# sds23 Protein sds23/moc1, Schizosaccharomyces pombe [Q09826]

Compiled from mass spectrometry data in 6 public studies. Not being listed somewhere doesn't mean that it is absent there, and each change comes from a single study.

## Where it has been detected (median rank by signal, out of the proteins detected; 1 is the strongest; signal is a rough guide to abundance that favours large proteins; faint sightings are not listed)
• cultured cells; #400 of 1800 (4 studies, 380 to 570)

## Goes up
• fission yeast p41-nmt1:slp1 cells grown in EMM; thiamine (3 h, slp1 repression) vs no thiamine (3 h): 1.5× (n=4)
• Schizosaccharomyces pombe whole-cell lysates; phosphate-free medium for 8 h vs before starvation: 1.3×
• Schizosaccharomyces pombe whole-cell lysates; phosphate-free medium for 12 h vs before starvation: 1.4×
• Schizosaccharomyces pombe whole-cell lysates; phosphate-free medium for 24 h vs before starvation: 1.7×
• culture medium of Schizosaccharomyces pombe cells grown in defined synthetic medium for 12 h; phosphate starvation for 12 h vs phosphate-replete medium: 4.7× (n=3)

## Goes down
• fission yeast p41-nmt1:slp1 cells grown in EMM; thiamine (6 h, slp1 repression) vs 0 h: 1.6× (n=4)